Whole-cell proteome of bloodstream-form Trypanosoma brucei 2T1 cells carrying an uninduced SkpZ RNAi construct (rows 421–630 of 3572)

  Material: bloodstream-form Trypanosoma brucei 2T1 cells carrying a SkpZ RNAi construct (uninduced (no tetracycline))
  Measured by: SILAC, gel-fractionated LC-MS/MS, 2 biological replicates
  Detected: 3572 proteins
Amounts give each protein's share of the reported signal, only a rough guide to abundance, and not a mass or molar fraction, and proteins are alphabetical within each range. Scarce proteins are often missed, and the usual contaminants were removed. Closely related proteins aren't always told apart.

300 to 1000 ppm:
Gene,Name
Tb11.v5.0996,IQ calmodulin-binding protein
Tb927.1.2570,coatomer beta subunit
Tb927.10.12040,"mitogen-activated protein kinase 11, putative"
Tb927.10.13517,"40S ribosomal protein S27-like, putative"
Tb927.10.14550,ATP-dependent RNA helicase HEL67
Tb927.10.170,"pseudouridine synthase, Cbf5p"
Tb927.10.2190,"Protein of unknown function (DUF667), putative"
Tb927.10.230,"proteasome subunit alpha type-5, putative"
Tb927.10.450,Component of motile flagella 62
Tb927.10.6060,universal minicircle sequence binding protein 2
Tb927.10.8270,eukaryotic translation initiation factor 3 subunit c
Tb927.10.8640,"Galactose oxidase, central domain containing protein, putative"
Tb927.11.10690,"hypothetical protein, conserved"
Tb927.11.13250,"eukaryotic translation initiation factor 2 gamma, putative"
Tb927.11.15100,
Tb927.11.260,Putative intraflagellar transport protein F6
Tb927.11.3220,metacaspase
Tb927.11.4300,"60S ribosomal protein L18, putative"
Tb927.11.4820,"60S ribosomal protein L17, putative"
Tb927.11.6230,"protein transport protein SEC61 subunit alpha, putative"
Tb927.3.1370,"40S ribosomal protein S25, putative"
Tb927.4.2000,"ruvB-like DNA helicase, putative"
Tb927.4.360,"1,2-Dihydroxy-3-keto-5-methylthiopentene dioxygenase, putative"
Tb927.5.3030,Intraflagellar transport protein 121
Tb927.5.3810,"orotidine-5-phosphate decarboxylase/orotate phosphoribosyltransferase, putative"
Tb927.6.1520,Aquaglyceroporin 1
Tb927.6.950,"cysteinyl-tRNA synthetase, putative"
Tb927.7.2190,"translocon-associated protein (TRAP), alpha subunit, putative"
Tb927.7.3180,"adaptor complex AP-1 medium subunit, putative"
Tb927.7.4060,"cysteine peptidase, Clan CA, family C2, putative"
Tb927.7.6910,"Phosphatidylinositol 4-phosphate 5-kinase, putative"
Tb927.8.1200,vacuolar-type Ca2+-ATPase 2
Tb927.8.3250,"dynein heavy chain, putative"
Tb927.9.11000,"ras-related protein RAB7, putative"
Tb927.9.11540,"hypothetical protein, conserved"
Tb927.9.2520,microtubule-associated protein
Tb927.9.8000,"ubiquitin-protein ligase, putative"

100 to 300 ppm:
Gene,Protein
PIFTC3,Intraflagellar transport protein 56 homolog
Tb927.1.1670,ARM-like helical domain-containing protein
Tb927.1.3200,"Suppressor of G2 allele of SKP1, putative"
Tb927.1.4830,phospholipase A1
Tb927.10.11700,"guanylate kinase, putative"
Tb927.10.13360,"Elongation factor Tu, mitochondrial"
Tb927.10.13710,"Activator of Hsp90 ATPase, N-terminal/Activator of Hsp90 ATPase homolog 1-like protein, putative"
Tb927.10.14040,"vacuolar ATP synthase subunit c, putative"
Tb927.10.14180,protein transport protein SEC13
Tb927.10.14470,intraflagellar transport protein 140
Tb927.10.14530,19S proteasome non-atpase subunit 8
Tb927.10.14750,"fibrillarin, putative"
Tb927.10.1490,"Temperature dependent protein affecting M2 dsRNA replication, putative"
Tb927.10.14980,intraflagellar transport protein 52
Tb927.10.1550,proteasome regulatory non-ATP-ase subunit 5
Tb927.10.15720,proteasome regulatory non-ATP-ase subunit 9
Tb927.10.180,"ATP synthase F1 subunit gamma protein, putative"
Tb927.10.1990,"major vault protein, putative"
Tb927.10.200,"vacuolar ATP synthase, putative"
Tb927.10.2370,"Lupus La protein homolog, putative"
Tb927.10.2560,mitochondrial malate dehydrogenase
Tb927.10.2770,"eukaryotic translation initiation factor 5, putative"
Tb927.10.2810,"hypothetical protein, conserved"
Tb927.10.3030,proteasome regulatory non-ATPase subunit 11
Tb927.10.3200,"U2 splicing auxiliary factor, putative"
Tb927.10.3520,protease regulatory ATPase subunit 4
Tb927.10.390,"DUF2407 ubiquitin-like domain containing protein, putative"
Tb927.10.4610,"dolicholphosphate-mannose synthase, putative"
Tb927.10.4640,eukaryotic translation initiation factor 3 subunit l
Tb927.10.4710,"proteasome subunit beta type-2, putative"
Tb927.10.5140,Mitogen-activated protein kinase 6
Tb927.10.5380,intraflagellar transport protein 122
Tb927.10.5480,"60S ribosomal protein L24, putative"
Tb927.10.5950,"Serine/threonine-protein kinase NEK17, putative"
Tb927.10.6070,universal minicircle sequence binding protein 1
Tb927.10.6080,"proteasome subunit beta type-5, putative"
Tb927.10.6370,"60S ribosomal proteins L37, putative"
Tb927.10.6800,"developmentally regulated GTP-binding protein, putative"
Tb927.10.7230,Flagellar Member 1
Tb927.10.730,"ATP synthase, putative"
Tb927.10.7500,fibrillarin
Tb927.10.7690,Component of motile flagella 4
Tb927.10.830,"adenylate kinase, putative"
Tb927.10.8930,"paraflagellar rod component, putative"
Tb927.10.9250,"adenylyl cyclase-associated protein, putative"
Tb927.10.9360,"L-2-hydroxyglutarate dehydrogenase, mitochondrial, putative"
Tb927.10.9440,NADH dehydrogenase
Tb927.10.9740,Regulatory particle triple-A ATPase subunit 6
Tb927.11.10240,ATP-dependent protease subunit HslV
Tb927.11.10510,"ubiquinone biosynthesis methyltransferase, putative"
Tb927.11.10540,"hypothetical protein, conserved"
Tb927.11.11220,"dynein heavy chain, putative"
Tb927.11.11480,"Trichohyalin, putative"
Tb927.11.11590,Eukaryotic translation initiation factor 3 subunit E
Tb927.11.11725,ribosomal protein S14p/S29e
Tb927.11.13780,profilin
Tb927.11.14120,"phenylalanyl-tRNA synthetase alpha chain, putative"
Tb927.11.15130,"DnaJ homolog, putative"
Tb927.11.15400,"synaptobrevin, putative"
Tb927.11.15910,iron superoxide dismutase
Tb927.11.16830,"Rab-like 5, small G protein"
Tb927.11.1980,"zinc finger protein family member, putative"
Tb927.11.2130,proteasome regulatory non-ATP-ase subunit 3
Tb927.11.2300,"eukaryotic peptide chain release factor subunit 1, putative"
Tb927.11.2470,"metallo-peptidase, Clan MF, Family M17"
Tb927.11.2540,"hypothetical protein, conserved"
Tb927.11.3030,"phosphoribosylpyrophosphate synthetase, putative"
Tb927.11.3740,proteasome regulatory ATPase subunit 2
Tb927.11.4920,"hypothetical protein, conserved"
Tb927.11.5450,malic enzyme
Tb927.11.6160,"eukaryotic release factor 3, putative"
Tb927.11.6170,"protein transport protein SEC31, putative"
Tb927.11.6370,"leucine-rich repeat protein (LRRP), putative"
Tb927.11.6390,"START domain containing protein, putative"
Tb927.11.6510,"40S ribosomal protein S21, putative"
Tb927.11.7350,Histone H2B variant V
Tb927.11.8060,"SNARE associated Golgi protein, putative"
Tb927.11.8160,"dynein heavy chain, putative"
Tb927.11.9220,proteasome regulatory non-ATP-ase subunit 2
Tb927.11.9400,"hypothetical protein, conserved"
Tb927.11.9640,"glycyl-tRNA synthetase, putative"
Tb927.11.9700,"transcription factor BTF3, putative"
Tb927.11.9730,"60S ribosomal protein L34, putative"
Tb927.11.980,Nucleoporin NUP158
Tb927.11.9860,"EF-hand domain pair, putative"
Tb927.2.450,"retrotransposon hot spot protein 4 (RHS4), putative"
Tb927.2.4580,
Tb927.2.470,"retrotransposon hot spot protein 4 (RHS4), putative"
Tb927.2.5060,"GTP binding protein, putative"
Tb927.2.5660,"adenylate kinase, putative"
Tb927.2.6050,beta prime COP protein
Tb927.2.6090,60S ribosomal protein L44
Tb927.3.2100,"hypothetical protein, conserved"
Tb927.3.2310,parkin coregulated gene protein
Tb927.3.2900,eukaryotic translation initiation factor 2 subunit alpha
Tb927.3.4630,"UDP-glucose:glycoprotein glucosyltransferase, putative"
Tb927.3.5020,Flagellar Member 6
Tb927.3.5340,"Hsc70-interacting protein (Hip), putative"
Tb927.3.5370,"hypothetical protein, conserved"
Tb927.4.1540,"NAD dependent epimerase/dehydratase family, putative"
Tb927.4.2240,"Aminotransferase class IV, putative"
Tb927.4.2310,"asparaginyl-tRNA synthetase, putative"
Tb927.4.2530,"hypothetical protein, conserved"
Tb927.4.3060,"hypothetical protein, conserved"
Tb927.4.4700,"hypothetical protein, conserved"
Tb927.4.590,"PQQ-like domain/Protein of unknown function (DUF1620), putative"
Tb927.4.870,"dynein heavy chain, putative"
Tb927.5.1300,"V-type proton ATPase subunit a, putative"
Tb927.5.1410,64 kDa invariant surface glycoprotein
Tb927.5.1700,"replication Factor A 28 kDa subunit, putative"
Tb927.5.1880,Ecotin-like protein 2
Tb927.5.2090,"kinesin, putative"
Tb927.5.2250,"META domain/Domain of unknown function (DUF1935), putative"
Tb927.5.2410,"kinesin, putative"
Tb927.5.2950,Component of motile flagella 3
Tb927.5.3350,"iron superoxide dismutase A, mitochondrial"
Tb927.5.3560,"vesicle-associated membrane protein, putative"
Tb927.5.3800,"glutamine hydrolysing (not ammonia-dependent) carbomoyl phosphate synthase, putative"
Tb927.5.4480,"paraflagellar rod component par4, putative"
Tb927.5.4560,"guanine deaminase, putative"
Tb927.5.930,NADH-dependent fumarate reductase
Tb927.5.960,atpase family aaa domain-containing protein 1
Tb927.6.1080,"hydroxyacylglutathione hydrolase, putative"
Tb927.6.1090,proteasome regulatory ATPase subunit 3
Tb927.6.1880,"aspartyl-tRNA synthetase, putative"
Tb927.6.2360,"adenosine kinase, putative"
Tb927.6.2550,"RNA-binding protein, putative"
Tb927.6.2860,"WD domain, G-beta repeat, putative"
Tb927.6.3100,"Intraflagellar transport complex B protein 46 C terminal, putative"
Tb927.6.4000,"small glutamine-rich tetratricopeptide repeat protein, putative"
Tb927.6.4020,"hypothetical protein, conserved"
Tb927.6.4320,"Protein of unknown function (DUF2817), putative"
Tb927.6.4440,RNA-binding protein 42 (RNA-binding motif protein 42)
Tb927.6.4590,"glutamyl-tRNA synthetase, putative"
Tb927.6.700,"alanyl-tRNA synthetase, putative"
Tb927.7.2550,proteasome regulatory ATPase subunit 5
Tb927.7.3370,"Intraflagellar transport protein 74, putative"
Tb927.7.3980,tc40 antigen-like
Tb927.7.4290,Nuclear distribution protein C homolog
Tb927.7.5020,"60S ribosomal protein L19, putative"
Tb927.7.5210,"Putative Phosphatase/Protein of unknown function DUF89, putative"
Tb927.7.6360,histone H2A variant Z
Tb927.8.1170,eukaryotic translation initiation factor 3 subunit h
Tb927.8.1600,"lysyl-tRNA synthetase, putative"
Tb927.8.2080,"Fungal tRNA ligase phosphodiesterase domain containing protein, putative"
Tb927.8.2630,kinesin-C
Tb927.8.3060,"metallo-peptidase, Clan MF, Family M17"
Tb927.8.3790,"paraflagellar rod component, putative"
Tb927.8.4210,"basal body component, putative"
Tb927.8.4500,Eukaryotic translation initiation factor 4 gamma 5
Tb927.8.5760,"Ankyrin repeats (many copies)/Alpha/beta hydrolase family, putative"
Tb927.8.6580,Succinate dehydrogenase
Tb927.8.7040,"hypothetical protein, conserved"
Tb927.8.810,"radial spoke protein RSP9, putative"
Tb927.9.10010,"chaperone protein DnaJ, putative"
Tb927.9.11100,cAMP-dependent protein kinase catalytic subunit 1
Tb927.9.11490,60S ribosomal protein L29
Tb927.9.12240,"60S ribosomal subunit protein L31, putative"
Tb927.9.14370,"60S ribosomal protein L26, putative"
Tb927.9.15070,"hypothetical protein, conserved"
Tb927.9.15190,"ribosomal protein L15, putative"
Tb927.9.15420,60S ribosomal protein L32
Tb927.9.2010,"kynureninase, putative"
Tb927.9.5150,"ribosomal protein S6, putative"
Tb927.9.5210,"glutaminyl-tRNA synthetase, putative"
Tb927.9.5690,"60S acidic ribosomal protein, putative"
Tb927.9.7550,"adenylosuccinate lyase, putative"
Tb927.9.8720,"fructose-1,6-bisphosphatase"
Tb927.9.8990,"Ankyrin repeats (3 copies), putative"
Tb927.9.9060,"Lsm12 protein, putative"
Tb927.9.9550,"conserved protein, unknown function"
Tb927.9.9820,"glyceraldehyde-3-phosphate dehydrogenase, putative"
Tb927.9.9940,parkin coregulated gene protein